Title: ICAM1, Intercellular adhesion molecule 1, Felis catus [M3WBF1]

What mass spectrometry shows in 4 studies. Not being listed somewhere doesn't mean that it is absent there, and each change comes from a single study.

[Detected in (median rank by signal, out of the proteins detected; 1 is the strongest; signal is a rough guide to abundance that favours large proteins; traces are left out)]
• blood serum  rank 190 of 1600 (1 study)
• connective tissue  rank 850 of 1800 (1 study)
• renal medulla  rank 1000 of 2400 (1 study)
• renal cortex  rank 1300 of 2600 (1 study)
• oocytes  rank 2100 of 3200 (1 study)